Rattus norvegicus Nop56 (Nucleolar protein 56) [Q4KLK7]

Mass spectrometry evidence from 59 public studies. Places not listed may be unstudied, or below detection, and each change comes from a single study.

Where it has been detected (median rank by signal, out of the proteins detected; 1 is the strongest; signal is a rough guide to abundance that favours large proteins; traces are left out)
- INS-1 cells: rank 340 of 5000 (1 study)
- heart primordium: rank 460 of 7200 (1 study)
- R28 cells: rank 370 of 4200 (1 study)
- thymus: rank 470 of 3800 (1 study)
- primitive heart tube: rank 690 of 7100 (1 study)
- cardiomyocyte-neuron co-culture: rank 510 of 2500 (1 study)
- NR8383 cells: rank 890 of 6000 (1 study)
- astrocytes: rank 710 of 3700 (1 study)
- prostate: rank 780 of 3900 (1 study)
- RCS cells: rank 760 of 3400 (1 study)
- neurointermediate lobe of pituitary: rank 1300 of 7400 (2 studies, 1200 to 1300)
- glomerulus: rank 1300 of 6200 (1 study)
- bone marrow mesenchymal stromal cells: rank 1500 of 7300 (1 study)
- cortical neurons: rank 1100 of 3300 (2 studies, 750 to 1400)
- atrial cardiomyocytes: rank 1200 of 4400 (1 study)
- ovary: rank 940 of 2400 (1 study)
- kidney tubules: rank 1600 of 5900 (1 study)
- oligodendrocyte precursor cells: rank 1200 of 3400 (1 study)
- lung: rank 1800 of 7600 (2 studies, 1600 to 2100)
- kidney: rank 1800 of 7300 (3 studies, 1700 to 2000)
- PC12 cells: rank 1400 of 3600 (1 study)
- Sertoli cells: rank 1600 of 4400 (1 study)
- neocortex: rank 1500 of 3300 (1 study)
- liver: rank 1600 of 3600 (6 studies, 670 to 1800)
- cardiomyocytes: rank 1800 of 4700 (2 studies, 1200 to 2400)
- colon: rank 1100 of 1800 (1 study)
- testis: rank 1800 of 4400 (2 studies, 1700 to 1800)
- cerebellum molecular layer: rank 2000 of 5100 (1 study)
- skeletal muscle: rank 1700 of 3400 (1 study)
- nucleus accumbens: rank 2300 of 5900 (2 studies, 1800 to 2700)
- submandibular gland: rank 2000 of 4700 (1 study)
- medial amygdala: rank 2200 of 4500 (1 study)
- hippocampus: rank 2300 of 4800 (7 studies, 1300 to 3400)
- heart left ventricle: rank 2200 of 3900 (1 study)
- trigeminal ganglion: rank 2400 of 4800 (1 study)
- frontal cortex: rank 2900 of 6700 (1 study)
- cerebellar white matter: rank 2600 of 4900 (1 study)
- heart: rank 2500 of 4600 (5 studies, 2100 to 3000)
- left atrium: rank 2800 of 5600 (1 study)
- left ventricle: rank 2800 of 5400 (1 study)
- medial prefrontal cortex: rank 2600 of 4500 (1 study)
- spermatocytes: rank 2600 of 4300 (1 study)
- spermatids: rank 2600 of 4200 (1 study)
- right ventricle: rank 2900 of 5300 (1 study)
- right atrium: rank 3300 of 5700 (1 study)
- INS-1E cells: rank 4500 of 10000 (1 study)
- cultured neuronal cells: rank 3600 of 6300 (1 study)
- spinal cord: rank 3800 of 6900 (2 studies, 3600 to 4000)

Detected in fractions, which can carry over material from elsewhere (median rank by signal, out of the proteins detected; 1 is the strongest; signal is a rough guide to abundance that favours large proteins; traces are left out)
- forebrain, nucleus: rank 110 of 850 (1 study)
- INS-1E cells, nucleus: rank 840 of 9300 (1 study)
- L6 myoblasts, membranes: rank 900 of 6200 (1 study)
- liver, microsomes: rank 1000 of 5400 (1 study)
- INS-1E cells, membranes: rank 2000 of 9300 (1 study)

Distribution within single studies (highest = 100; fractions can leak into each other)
- fractions of INS-1E cells: nucleus 100, membranes 20, whole 6, cytoplasm 2

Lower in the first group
- membrane-enriched fraction of rat L6 myoblast cell line differentiated into myotubes | 3 days of differentiation vs undifferentiated myoblasts | 1.3× (n=3)
- membrane-enriched fraction of rat L6 myoblast cell line differentiated into myotubes | 7-day myotubes vs undifferentiated myoblasts | 1.3× (n=3)
- spinal cord of adult Sprague-Dawley rats | cryoapplication spinal cord injury site vs intact (15 h) | 2.2× (n=2)

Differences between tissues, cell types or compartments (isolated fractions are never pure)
- Rattus norvegicus INS-1E cells | cytoplasm vs total lysate | 5.9× lower (n=3)
- Rattus norvegicus INS-1E cells | membrane fraction vs total lysate | 2.6× higher (n=3)
- Rattus norvegicus INS-1E cells | nucleus vs total lysate | 15× higher (n=3)